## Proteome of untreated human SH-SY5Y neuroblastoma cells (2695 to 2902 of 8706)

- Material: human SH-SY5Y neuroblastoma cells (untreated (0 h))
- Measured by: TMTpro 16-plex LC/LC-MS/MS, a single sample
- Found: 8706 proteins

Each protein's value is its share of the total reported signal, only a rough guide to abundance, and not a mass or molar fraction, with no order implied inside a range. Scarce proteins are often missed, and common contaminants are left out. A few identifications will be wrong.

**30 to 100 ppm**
- A0A1W2PRB8, Cofactor required for Sp1 transcriptional activation subunit 6
- AAAS, Aladin
- ABCF2, ATP-binding cassette sub-family F member 2
- ACACB, Acetyl-CoA carboxylase 2
- ACSF3, Malonate--CoA ligase ACSF3, mitochondrial
- AHCYL1, S-adenosylhomocysteine hydrolase-like protein 1
- APEH, Acylamino-acid-releasing enzyme
- ATL2, Atlastin-2
- ATP2B1, Plasma membrane calcium-transporting ATPase 1
- ATP6AP1, V-type proton ATPase subunit S1
- ATP6V1G1, V-type proton ATPase subunit G 1
- B3KRA1, cDNA FLJ33914 fis, clone CTONG2016575, highly similar to SON PROTEIN
- B3KWV6, Cytoplasmic FMR1-interacting protein
- B4DDB5, Transcription initiation factor IIF subunit alpha
- B4DSU9, cDNA FLJ58421, highly similar to Cleavage and polyadenylation specificity factor 6
- B4E1J8, cDNA FLJ56285, highly similar to ADP-ribosylation factor-like protein 8B
- B4E1U3, cDNA FLJ52216, highly similar to Actin-like protein 3
- B7Z977, cDNA FLJ55568, highly similar to Rho/Rac guanine nucleotide exchange factor 2
- BRCC3, Lys-63-specific deubiquitinase BRCC36
- BRK1, Protein BRICK1
- BTAF1, TATA-binding protein-associated factor 172
- CAPN1, Calpain-1 catalytic subunit
- CBX1, Chromobox protein homolog 1
- CCDC137, Coiled-coil domain-containing protein 137
- CDK7, Cyclin-dependent kinase 7
- CEP350, Centrosome-associated protein 350
- CHD8, Chromodomain-helicase-DNA-binding protein 8
- CHTOP, Chromatin target of PRMT1 protein
- CIAO2B, Cytosolic iron-sulfur assembly component 2B
- CIZ1, Cip1-interacting zinc finger protein
- CNOT9, CCR4-NOT transcription complex subunit 9
- CNTFR, Ciliary neurotrophic factor receptor subunit alpha
- COG6, Conserved oligomeric Golgi complex subunit 6
- COG7, Conserved oligomeric Golgi complex subunit 7
- COMMD5, COMM domain-containing protein 5
- CPSF3, Cleavage and polyadenylation specificity factor subunit 3
- CSNK2A2, Casein kinase II subunit alpha'
- CUL4A, Cullin-4A
- CYFIP1, Cytoplasmic FMR1-interacting protein 1
- DBH, Dopamine beta-hydroxylase
- DDX47, Probable ATP-dependent RNA helicase DDX47
- DDX55, ATP-dependent RNA helicase DDX55
- DKFZp779O048, Uncharacterized protein DKFZp779O048
- DNAJA3, DnaJ homolog subfamily A member 3, mitochondrial
- DNAJC17, DnaJ homolog subfamily C member 17
- DOCK11, Dedicator of cytokinesis protein 11
- DVL2, Segment polarity protein dishevelled homolog DVL-2
- ECE1, Endothelin-converting enzyme 1
- EIF4ENIF1, Eukaryotic translation initiation factor 4E transporter
- ENO3, Beta-enolase
- EP400, E1A-binding protein p400
- EPHA8, Ephrin type-A receptor 8
- EPS15, Epidermal growth factor receptor substrate 15
- FNBP1, Formin-binding protein 1
- FSAF1, 40S small subunit processome assembly factor 1
- GAR1, H/ACA ribonucleoprotein complex subunit 1
- GLB1, Beta-galactosidase
- GLE1, mRNA export factor GLE1
- GNE, Bifunctional UDP-N-acetylglucosamine 2-epimerase/N-acetylmannosamine kinase
- GOLPH3, Golgi phosphoprotein 3
- GPD2, Glycerol-3-phosphate dehydrogenase, mitochondrial
- GPHN, Gephyrin
- GSTA4, Glutathione S-transferase A4
- GTF2F1, General transcription factor IIF subunit 1
- GTF2F2, General transcription factor IIF subunit 2
- GTF3C5, General transcription factor 3C polypeptide 5
- HBS1L, HBS1-like protein
- HELZ, Probable helicase with zinc finger domain
- HMBS, Porphobilinogen deaminase
- HMG20B, SWI/SNF-related matrix-associated actin-dependent regulator of chromatin subfamily E member 1-related
- IDH3G, Isocitrate dehydrogenase [NAD] subunit gamma, mitochondrial
- IKBIP, Inhibitor of nuclear factor kappa-B kinase-interacting protein
- ILK, Scaffold protein ILK
- ILVBL, 2-hydroxyacyl-CoA lyase 2
- INTS8, Integrator complex subunit 8
- ITGB5, Integrin beta-5
- KANK3, KN motif and ankyrin repeat domain-containing protein 3
- KDM5C, Lysine-specific demethylase 5C
- KGD4, Alpha-ketoglutarate dehydrogenase component 4
- KIDINS220, Kinase D-interacting substrate of 220 kDa
- KIF18A, Kinesin-like protein KIF18A
- KIF22, Kinesin-like protein KIF22
- KIF26B, Kinesin-like protein KIF26B
- KIN, DNA/RNA-binding protein KIN17
- KLC4, Kinesin light chain 4
- KMT2A, Histone-lysine N-methyltransferase 2A
- KNTC1, Kinetochore-associated protein 1
- LAS1L, Ribosomal biogenesis protein LAS1L
- LSM6, U6 snRNA-associated Sm-like protein LSm6
- MAK16, Protein MAK16 homolog
- MANF, Mesencephalic astrocyte-derived neurotrophic factor
- MAP7, Ensconsin
- MCAT, Malonyl-CoA-acyl carrier protein transacylase, mitochondrial
- MEN1, Menin
- METAP2, Methionine aminopeptidase 2
- MEX3A, RNA-binding protein MEX3A
- MFN2, Mitofusin-2
- MIX23, Protein MIX23
- MRPL11, Large ribosomal subunit protein uL11m
- MRPL17, Large ribosomal subunit protein bL17m
- MRPL51, Large ribosomal subunit protein mL51
- MTDH, Protein LYRIC
- NAPA, Alpha-soluble NSF attachment protein
- NAPB, Beta-soluble NSF attachment protein
- NCAPD3, Condensin-2 complex subunit D3
- NCAPG, Condensin complex subunit 3
- NCAPG2, Condensin-2 complex subunit G2
- NCOR2, Nuclear receptor corepressor 2
- NDUFB9, NADH dehydrogenase [ubiquinone] 1 beta subcomplex subunit 9
- NDUFV3, NADH dehydrogenase [ubiquinone] flavoprotein 3, mitochondrial
- NELFE, Negative elongation factor E
- NF1, Neurofibromin
- NKRF, NF-kappa-B-repressing factor
- NME3, Nucleoside diphosphate kinase 3
- NOP58, Nucleolar protein 58
- NSD2, Histone-lysine N-methyltransferase NSD2
- NUMBL, Numb-like protein
- NUP35, Nucleoporin NUP35
- P3H1, Prolyl 3-hydroxylase 1
- PAAF1, Proteasomal ATPase-associated factor 1
- PAGR1, PAXIP1-associated glutamate-rich protein 1
- PARD3, Partitioning defective 3 homolog
- PCDHB9, Protocadherin beta-9
- PDCD6, Programmed cell death protein 6
- PDE12, 2',5'-phosphodiesterase 12
- PDGFRB, Platelet-derived growth factor receptor beta
- PDPR, Pyruvate dehydrogenase phosphatase regulatory subunit, mitochondrial
- PEA15, Astrocytic phosphoprotein PEA-15
- PFAS, Phosphoribosylformylglycinamidine synthase
- PGAM4, Probable phosphoglycerate mutase 4
- PGM2, Phosphopentomutase
- PITRM1, Presequence protease, mitochondrial
- PODXL2, Podocalyxin-like protein 2
- POGLUT1, Protein O-glucosyltransferase 1
- POLN, DNA polymerase nu
- POLR3D, DNA-directed RNA polymerase III subunit RPC4
- POU2F1, POU domain, class 2, transcription factor 1
- POU2F3, POU domain, class 2, transcription factor 3
- PPM1L, Protein phosphatase 1L
- PPP4R3A, Serine/threonine-protein phosphatase 4 regulatory subunit 3A
- PPP6R3, Serine/threonine-protein phosphatase 6 regulatory subunit 3
- PRC1, Protein regulator of cytokinesis 1
- PREP, Prolyl endopeptidase
- PRKRA, Interferon-inducible double-stranded RNA-dependent protein kinase activator A
- PRR14, Proline-rich protein 14
- PRRC1, Protein PRRC1
- PSMD10, 26S proteasome non-ATPase regulatory subunit 10
- PSME2, Proteasome activator complex subunit 2
- PTK7, Inactive tyrosine-protein kinase 7
- PTPA, Serine/threonine-protein phosphatase 2A activator
- PXDN, Peroxidasin homolog
- PYGL, Glycogen phosphorylase, liver form
- QRSL1, Glutamyl-tRNA(Gln) amidotransferase subunit A, mitochondrial
- QSER1, Glutamine and serine-rich protein 1
- RAB24, Ras-related protein Rab-24
- RABGAP1, Rab GTPase-activating protein 1
- RABL6, Rab-like protein 6
- RAD54L2, Helicase ARIP4
- RALA, Ras-related protein Ral-A
- RBM28, RNA-binding protein 28
- RCOR3, REST corepressor 3
- REV1, DNA repair protein REV1
- RINT1, RAD50-interacting protein 1
- RNF20, E3 ubiquitin-protein ligase BRE1A
- RPA2, Replication protein A 32 kDa subunit
- RPL36AL, Ribosomal protein eL42-like
- RSBN1L, Lysine-specific demethylase RSBN1L
- RUFY2, RUN and FYVE domain-containing protein 2
- SCAF1, Splicing factor, arginine/serine-rich 19
- SCAMP2, Secretory carrier-associated membrane protein 2
- SCPEP1, Retinoid-inducible serine carboxypeptidase
- SEC24B, Protein transport protein Sec24B
- SH3BGRL3, SH3 domain-binding glutamic acid-rich-like protein 3
- SLC25A19, Mitochondrial thiamine pyrophosphate carrier
- SLC39A10, Zinc transporter ZIP10
- SMARCD3, SWI/SNF-related matrix-associated actin-dependent regulator of chromatin subfamily D member 3
- SNX12, Sorting nexin-12
- SOX11, Transcription factor SOX-11
- SPART, Spartin
- SRCAP, Helicase SRCAP
- SRPRB, Signal recognition particle receptor subunit beta
- SRRM1, Serine/arginine repetitive matrix protein 1
- SRRM3, Serine/arginine repetitive matrix protein 3
- STAT3, Signal transducer and activator of transcription 3
- STRIP1, Striatin-interacting protein 1
- STX18, Syntaxin-18
- STX1A, Syntaxin-1A
- TATDN1, Deoxyribonuclease TATDN1
- TBC1D23, TBC1 domain family member 23
- TBL2, Transducin beta-like protein 2
- TES, Testin
- TMEM120A, Transmembrane protein 120A
- TRMT5, tRNA (guanine(37)-N(1))-methyltransferase
- TSR1, Pre-rRNA-processing protein TSR1 homolog
- TTC17, Tetratricopeptide repeat protein 17
- TTC4, Tetratricopeptide repeat protein 4
- TUBG1, Tubulin gamma-1 chain
- TUBG2, Tubulin gamma-2 chain
- UBE2C, Ubiquitin-conjugating enzyme E2 C
- UBE2L6, Ubiquitin/ISG15-conjugating enzyme E2 L6
- UTP20, Small subunit processome component 20 homolog
- UTP3, Something about silencing protein 10
- UTP6, U3 small nucleolar RNA-associated protein 6 homolog
- VPS51, Vacuolar protein sorting-associated protein 51 homolog
- VTA1, Vacuolar protein sorting-associated protein VTA1 homolog
- WASHC5, WASH complex subunit 5
- WFS1, Wolframin
- ZPR1, Zinc finger protein ZPR1